Title: Proteins co-purifying with Flag-tagged p62/SQSTM1 from human HEK293T cells (rows 1–207 of 414)

p62, also called sequestosome-1 (SQSTM1), is a selective autophagy receptor that binds ubiquitinated cargo and LC3 on forming autophagosomes, linking them for degradation in lysosomes. Human HEK293T cells expressed Flag-tagged p62 or an empty vector for 48 hours. Lysates were captured on anti-Flag affinity gel, and the co-precipitated proteins were identified and quantified by label-free mass spectrometry. Proteins enriched over the empty-vector capture are candidate partners of p62.

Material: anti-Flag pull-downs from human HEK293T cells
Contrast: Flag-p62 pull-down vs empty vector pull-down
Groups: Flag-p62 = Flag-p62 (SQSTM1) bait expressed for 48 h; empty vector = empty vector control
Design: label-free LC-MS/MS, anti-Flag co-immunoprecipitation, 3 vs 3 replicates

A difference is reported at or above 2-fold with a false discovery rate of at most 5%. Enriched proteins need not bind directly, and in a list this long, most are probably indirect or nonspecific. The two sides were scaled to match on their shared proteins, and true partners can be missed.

Of 1259 proteins tested, 414 were enriched.

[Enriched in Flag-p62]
SQSTM1 (Sequestosome-1) [Q13501]  45000×
TRIM25 (E3 ubiquitin/ISG15 ligase TRIM25) [Q14258]  12000×
CHCHD3 (MICOS complex subunit MIC19) [Q9NX63]  1400×
STOML2 (Stomatin-like protein 2, mitochondrial) [Q9UJZ1]  1100×
RCN1 (Reticulocalbin-1) [Q15293]  240×
ERLIN2 (Erlin-2) [O94905]  220×
PRDX4 (Peroxiredoxin-4) [Q13162]  210×
SLC25A13 (Electrogenic aspartate/glutamate antiporter SLC25A13, mitochondrial) [Q9UJS0]  120×
AHSA1 (Activator of 90 kDa heat shock protein ATPase homolog 1) [O95433]  120×
TECR (Very-long-chain enoyl-CoA reductase) [Q9NZ01]  110×
CDC37 (Hsp90 co-chaperone Cdc37) [Q16543]  110×
ABCD3 (ATP-binding cassette sub-family D member 3) [P28288]  100×
HADHB (Trifunctional enzyme subunit beta, mitochondrial) [P55084]  98×
RCN2 (Reticulocalbin-2) [Q14257]  88×
GPX1 (Glutathione peroxidase 1) [P07203]  87×
CANX (Calnexin) [P27824]  87×
PIN1 (Peptidyl-prolyl cis-trans isomerase NIMA-interacting 1) [Q13526]  83×
HADHA (Trifunctional enzyme subunit alpha, mitochondrial) [P40939]  78×
HDLBP (Vigilin) [Q00341]  54×
NDUFS2 (NADH dehydrogenase [ubiquinone] iron-sulfur protein 2, mitochondrial) [O75306]  52×
AIFM1 (Apoptosis-inducing factor 1, mitochondrial) [O95831]  50×
TXNDC5 (Thioredoxin domain-containing protein 5) [Q8NBS9]  49×
PRPSAP2 (Phosphoribosyl pyrophosphate synthase-associated protein 2) [O60256]  47×
PDCD2 (Programmed cell death protein 2) [Q16342]  47×
HACD3 (Very-long-chain (3R)-3-hydroxyacyl-CoA dehydratase 3) [Q9P035]  45×
PPP6C (Serine/threonine-protein phosphatase 6 catalytic subunit) [O00743]  45×
DNAJC7 (DnaJ homolog subfamily C member 7) [Q99615]  44×
METAP1 (Methionine aminopeptidase 1) [P53582]  41×
NOB1 (RNA-binding protein NOB1) [Q9ULX3]  40×
PSMA4 (Proteasome subunit alpha type-4) [P25789]  36×
AHCYL1 (S-adenosylhomocysteine hydrolase-like protein 1) [O43865]  34×
PPID (Peptidyl-prolyl cis-trans isomerase D) [Q08752]  32×
TPT1 (Translationally-controlled tumor protein) [P13693]  31×
NAP1L4 (Nucleosome assembly protein 1-like 4) [Q99733]  30×
PHB2 (Prohibitin-2) [Q99623]  29×
WDR5 (WD repeat-containing protein 5) [P61964]  28×
ARCN1 (Coatomer subunit delta) [P48444]  27×
PPP2R2A (Serine/threonine-protein phosphatase 2A 55 kDa regulatory subunit B alpha isoform) [P63151]  27×
SLC25A1 (Tricarboxylate transport protein, mitochondrial) [P53007]  27×
TK1 (Thymidine kinase, cytosolic) [P04183]  26×
YTHDF2 (YTH domain-containing family protein 2) [Q9Y5A9]  26×
AAMP (Angio-associated migratory cell protein) [Q13685]  25×
RSU1 (Ras suppressor protein 1) [Q15404]  25×
TRIP6 (Thyroid receptor-interacting protein 6) [Q15654]  23×
RNF114 (E3 ubiquitin-protein ligase RNF114) [Q9Y508]  23×
PHB1 (Prohibitin 1) [P35232]  22×
TARS1 (Threonine--tRNA ligase 1, cytoplasmic) [P26639]  21×
PPP2R1A (Serine/threonine-protein phosphatase 2A 65 kDa regulatory subunit A alpha isoform) [P30153]  21×
PPIL2 (RING-type E3 ubiquitin-protein ligase PPIL2) [Q13356]  21×
HSPA14 (Heat shock 70 kDa protein 14) [Q0VDF9]  20×
EMD (Emerin) [P50402]  20×
SLC25A3 (Solute carrier family 25 member 3) [Q00325]  20×
CLNS1A (Methylosome subunit pICln) [P54105]  20×
NDUFS3 (NADH dehydrogenase [ubiquinone] iron-sulfur protein 3, mitochondrial) [O75489]  19×
SNX3 (Sorting nexin-3) [O60493]  19×
DHFR (Dihydrofolate reductase) [P00374]  18×
DCTN2 (Dynactin subunit 2) [Q13561]  18×
UQCRC2 (Cytochrome b-c1 complex subunit 2, mitochondrial) [P22695]  18×
USP5 (Ubiquitin carboxyl-terminal hydrolase 5) [P45974]  17×
NIPSNAP1 (Protein NipSnap homolog 1) [Q9BPW8]  17×
LTV1 (Protein LTV1 homolog) [Q96GA3]  17×
NUDC (Nuclear migration protein nudC) [Q9Y266]  15×
TOMM22 (Mitochondrial import receptor subunit TOM22 homolog) [Q9NS69]  15×
ILK (Scaffold protein ILK) [Q13418]  15×
NTPCR (Cancer-related nucleoside-triphosphatase) [Q9BSD7]  14×
AGK (Acylglycerol kinase, mitochondrial) [Q53H12]  13×
TUBB6 (Tubulin beta-6 chain) [Q9BUF5]  13×
COPG1 (Coatomer subunit gamma-1) [Q9Y678]  13×
MAPRE1 (Microtubule-associated protein RP/EB family member 1) [Q15691]  13×
GRB2 (Growth factor receptor-bound protein 2) [P62993]  13×
NMD3 (60S ribosomal export protein NMD3) [Q96D46]  13×
COPB2 (Coatomer subunit beta') [P35606]  13×
RPS14 (Small ribosomal subunit protein uS11) [P62263]  13×
SLC25A5 (ADP/ATP translocase 2) [P05141]  13×
DNAJB6 (DnaJ homolog subfamily B member 6) [O75190]  12×
PSMD3 (26S proteasome non-ATPase regulatory subunit 3) [O43242]  12×
IFIT2 (Interferon-induced protein with tetratricopeptide repeats 2) [P09913]  12×
CDK1 (Cyclin-dependent kinase 1) [P06493]  12×
RPS27 (Small ribosomal subunit protein eS27) [P42677]  12×
PLS3 (Plastin-3) [P13797]  12×
ATP2A2 (Sarcoplasmic/endoplasmic reticulum calcium ATPase 2) [P16615]  12×
SMC4 (Structural maintenance of chromosomes protein 4) [Q9NTJ3]  12×
ASNS (Asparagine synthetase [glutamine-hydrolyzing]) [P08243]  12×
MAPRE2 (Microtubule-associated protein RP/EB family member 2) [Q15555]  11×
AIP (AH receptor-interacting protein) [O00170]  11×
TRMT112 (Multifunctional methyltransferase subunit TRM112-like protein) [Q9UI30]  11×
ATAD3B (ATPase family AAA domain-containing protein 3B) [Q5T9A4]  11×
UBR7 (Putative E3 ubiquitin-protein ligase UBR7) [Q8N806]  11×
SLC25A4 (ADP/ATP translocase 1) [P12235]  11×
TTLL12 (Tubulin--tyrosine ligase-like protein 12) [Q14166]  11×
DNM2 (Dynamin-2) [P50570]  11×
CSRP2 (Cysteine and glycine-rich protein 2) [Q16527]  11×
EIF4H (Eukaryotic translation initiation factor 4H) [Q15056]  11×
DDX39A (ATP-dependent RNA helicase DDX39A) [O00148]  10×
PPP1R8 (Nuclear inhibitor of protein phosphatase 1) [Q12972]  10×
DNAJA1 (DnaJ homolog subfamily A member 1) [P31689]  10×
BOLA2 (BolA-like protein 2) [Q9H3K6]  9.9×
KIF2C (Kinesin-like protein KIF2C) [Q99661]  9.8×
FAM50A (Protein FAM50A) [Q14320]  9.6×
UBXN1 (UBX domain-containing protein 1) [Q04323]  9.6×
POLR2H (DNA-directed RNA polymerases I, II, and III subunit RPABC3) [P52434]  9.5×
TCERG1 (Transcription elongation regulator 1) [O14776]  9.5×
ADH5 (Alcohol dehydrogenase class-3) [P11766]  9.4×
PSMA3 (Proteasome subunit alpha type-3) [P25788]  9.3×
PTRHD1 (Putative peptidyl-tRNA hydrolase PTRHD1) [Q6GMV3]  9.3×
GLO1 (Lactoylglutathione lyase) [Q04760]  9.3×
DNAJA3 (DnaJ homolog subfamily A member 3, mitochondrial) [Q96EY1]  8.9×
SLC25A6 (ADP/ATP translocase 3) [P12236]  8.9×
PSMA5 (Proteasome subunit alpha type-5) [P28066]  8.9×
HSPA4 (Heat shock 70 kDa protein 4) [P34932]  8.8×

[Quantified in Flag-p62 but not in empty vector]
SAMM50 (Sorting and assembly machinery component 50 homolog) [Q9Y512]  3/3 replicates
CCDC102B (Coiled-coil domain-containing protein 102B) [Q68D86]  3/3 replicates
ITCH (E3 ubiquitin-protein ligase Itchy homolog) [Q96J02]  3/3 replicates
MTX2 (Metaxin-2) [O75431]  3/3 replicates
NIPSNAP2 (Protein NipSnap homolog 2) [O75323]  3/3 replicates
SCO1 (Protein SCO1 homolog, mitochondrial) [O75880]  3/3 replicates
CHCHD6 (MICOS complex subunit MIC25) [Q9BRQ6]  3/3 replicates
SLC25A10 (Mitochondrial dicarboxylate carrier) [Q9UBX3]  3/3 replicates
PRKCI (Protein kinase C iota type) [P41743]  3/3 replicates
S100A10 (Protein S100-A10) [P60903]  3/3 replicates
POLDIP2 (Polymerase delta-interacting protein 2) [Q9Y2S7]  3/3 replicates
DNAJC11 (DnaJ homolog subfamily C member 11) [Q9NVH1]  3/3 replicates
ARMC6 (Armadillo repeat-containing protein 6) [Q6NXE6]  3/3 replicates
YME1L1 (ATP-dependent zinc metalloprotease YME1L1) [Q96TA2]  3/3 replicates
NDUFA5 (NADH dehydrogenase [ubiquinone] 1 alpha subcomplex subunit 5) [Q16718]  3/3 replicates
UCHL1 (Ubiquitin carboxyl-terminal hydrolase isozyme L1) [P09936]  3/3 replicates
ARHGDIA (Rho GDP-dissociation inhibitor 1) [P52565]  3/3 replicates
TMEM160 (Transmembrane protein 160) [Q9NX00]  3/3 replicates
ANP32A (Acidic leucine-rich nuclear phosphoprotein 32 family member A) [P39687]  3/3 replicates
MTCH1 (Mitochondrial carrier homolog 1) [Q9NZJ7]  3/3 replicates
NDUFS8 (NADH dehydrogenase [ubiquinone] iron-sulfur protein 8, mitochondrial) [O00217]  3/3 replicates
TACO1 (Translational activator of cytochrome c oxidase 1) [Q9BSH4]  3/3 replicates
DAG1 (Dystroglycan 1) [Q14118]  3/3 replicates
KCTD5 (BTB/POZ domain-containing protein KCTD5) [Q9NXV2]  3/3 replicates
DNAJB12 (DnaJ homolog subfamily B member 12) [Q9NXW2]  3/3 replicates
MAGED1 (Melanoma-associated antigen D1) [Q9Y5V3]  3/3 replicates
STT3A (Dolichyl-diphosphooligosaccharide--protein glycosyltransferase subunit STT3A) [P46977]  3/3 replicates
SERPINH1 (Serpin H1) [P50454]  3/3 replicates
LIMA1 (LIM domain and actin-binding protein 1) [Q9UHB6]  3/3 replicates
NDUFAF3 (NADH dehydrogenase [ubiquinone] 1 alpha subcomplex assembly factor 3) [Q9BU61]  3/3 replicates
SCO2 (Protein SCO2 homolog, mitochondrial) [O43819]  3/3 replicates
MID1 (E3 ubiquitin-protein ligase Midline-1) [O15344]  3/3 replicates
NDUFAF4 (NADH dehydrogenase [ubiquinone] 1 alpha subcomplex assembly factor 4) [Q9P032]  3/3 replicates
HAX1 (HCLS1-associated protein X-1) [O00165]  3/3 replicates
MKRN2 (E3 ubiquitin-protein ligase makorin-2) [Q9H000]  3/3 replicates
MLLT11 (Protein AF1q) [Q13015]  3/3 replicates
MAIP1 (m-AAA protease-interacting protein 1, mitochondrial) [Q8WWC4]  3/3 replicates
SFXN4 (Sideroflexin-4) [Q6P4A7]  3/3 replicates
NSUN4 (5-cytosine rRNA methyltransferase NSUN4) [Q96CB9]  3/3 replicates
TUBB2B (Tubulin beta-2B chain) [Q9BVA1]  3/3 replicates
MLF2 (Myeloid leukemia factor 2) [Q15773]  3/3 replicates
TRIM26 (Tripartite motif-containing protein 26) [Q12899]  3/3 replicates
UQCRFS1 (Cytochrome b-c1 complex subunit Rieske, mitochondrial) [P47985]  3/3 replicates
MAPK1 (Mitogen-activated protein kinase 1) [P28482]  3/3 replicates
UBAC2 (Ubiquitin-associated domain-containing protein 2) [Q8NBM4]  3/3 replicates
SUN2 (SUN domain-containing protein 2) [Q9UH99]  3/3 replicates
COX15 (Heme A synthase COX15) [Q7KZN9]  3/3 replicates
CIAO2B (Cytosolic iron-sulfur assembly component 2B) [Q9Y3D0]  3/3 replicates
PAIP2 (Polyadenylate-binding protein-interacting protein 2) [Q9BPZ3]  3/3 replicates
MRPS12 (Small ribosomal subunit protein uS12m) [O15235]  3/3 replicates
CARD19 (Caspase recruitment domain-containing protein 19) [Q96LW7]  3/3 replicates
LASP1 (LIM and SH3 domain protein 1) [Q14847]  3/3 replicates
RNF138 (E3 ubiquitin-protein ligase RNF138) [Q8WVD3]  3/3 replicates
TMEM33 (Transmembrane protein 33) [P57088]  3/3 replicates
DOHH (Deoxyhypusine hydroxylase) [Q9BU89]  3/3 replicates
SLC27A4 (Long-chain fatty acid transport protein 4) [Q6P1M0]  3/3 replicates
SLC25A12 (Electrogenic aspartate/glutamate antiporter SLC25A12, mitochondrial) [O75746]  3/3 replicates
PRKAR1A (cAMP-dependent protein kinase type I-alpha regulatory subunit) [P10644]  3/3 replicates
ARHGAP17 (Rho GTPase-activating protein 17) [Q68EM7]  3/3 replicates
GABARAP (Gamma-aminobutyric acid receptor-associated protein) [O95166]  3/3 replicates
NAA10 (N-alpha-acetyltransferase 10) [P41227]  3/3 replicates
GCDH (Glutaryl-CoA dehydrogenase, mitochondrial) [Q92947]  3/3 replicates
ACOT8 (Acyl-coenzyme A thioesterase 8) [O14734]  3/3 replicates
COX11 (Cytochrome c oxidase assembly protein COX11, mitochondrial) [Q9Y6N1]  3/3 replicates
SEC61A1 (Protein transport protein Sec61 subunit alpha isoform 1) [P61619]  3/3 replicates
THYN1 (Thymocyte nuclear protein 1) [Q9P016]  3/3 replicates
VAPA (Vesicle-associated membrane protein-associated protein A) [Q9P0L0]  3/3 replicates
SLC16A1 (Monocarboxylate transporter 1) [P53985]  3/3 replicates
PPIL3 (Peptidyl-prolyl cis-trans isomerase-like 3) [Q9H2H8]  3/3 replicates
PTBP3 (Polypyrimidine tract-binding protein 3) [O95758]  3/3 replicates
UBE2L3 (Ubiquitin-conjugating enzyme E2 L3) [P68036]  3/3 replicates
NDUFA13 (NADH dehydrogenase [ubiquinone] 1 alpha subcomplex subunit 13) [Q9P0J0]  3/3 replicates
SELENOH (Selenoprotein H) [Q8IZQ5]  3/3 replicates
NBR1 (Next to BRCA1 gene 1 protein) [Q14596]  3/3 replicates
NDUFS7 (NADH dehydrogenase [ubiquinone] iron-sulfur protein 7, mitochondrial) [O75251]  3/3 replicates
FAIM (Fas apoptotic inhibitory molecule 1) [Q9NVQ4]  3/3 replicates
TCEA1 (Transcription elongation factor A protein 1) [P23193]  3/3 replicates
MAPK3 (Mitogen-activated protein kinase 3) [P27361]  3/3 replicates
SEC16A (Protein transport protein Sec16A) [O15027]  3/3 replicates
SPART (Spartin) [Q8N0X7]  3/3 replicates
GET4 (Golgi to ER traffic protein 4 homolog) [Q7L5D6]  3/3 replicates
UBE2C (Ubiquitin-conjugating enzyme E2 C) [O00762]  3/3 replicates
LRRC40 (Leucine-rich repeat-containing protein 40) [Q9H9A6]  3/3 replicates
NUDT11 (Diphosphoinositol polyphosphate phosphohydrolase 3-beta) [Q96G61]  3/3 replicates
LANCL1 (Glutathione S-transferase LANCL1) [O43813]  3/3 replicates
YBEY (Endoribonuclease YbeY) [P58557]  3/3 replicates
ZNF622 (Cytoplasmic 60S subunit biogenesis factor ZNF622) [Q969S3]  3/3 replicates
BLVRB (Flavin reductase (NADPH)) [P30043]  3/3 replicates
SSR4 (Translocon-associated protein subunit delta) [P51571]  3/3 replicates
TIMMDC1 (Complex I assembly factor TIMMDC1, mitochondrial) [Q9NPL8]  3/3 replicates
KDM1A (Lysine-specific histone demethylase 1A) [O60341]  3/3 replicates
TMCO1 (Calcium load-activated calcium channel) [Q9UM00]  3/3 replicates
SLC25A22 (Mitochondrial glutamate carrier 1) [Q9H936]  3/3 replicates
SPCS2 (Signal peptidase complex subunit 2) [Q15005]  3/3 replicates
CIAO1 (Probable cytosolic iron-sulfur protein assembly protein CIAO1) [O76071]  3/3 replicates
LAP3 (Cytosol aminopeptidase) [P28838]  3/3 replicates
GABARAPL1 (Gamma-aminobutyric acid receptor-associated protein-like 1) [Q9H0R8]  3/3 replicates

The E3 ubiquitin ligases TRIM25 and ITCH are among the strongest co-purifying proteins, and protein kinase C iota (PRKCI), a known partner of p62's PB1 domain, was detected only with the bait. Many mitochondrial proteins (MICOS subunits CHCHD3 and CHCHD6, STOML2, SAMM50, HADHA/HADHB) and ER proteins (calnexin, reticulocalbins, ERLIN2) also co-purify. Because p62 was overexpressed and tends to form large ubiquitin-rich assemblies, many of these proteins may be captured indirectly rather than through direct binding.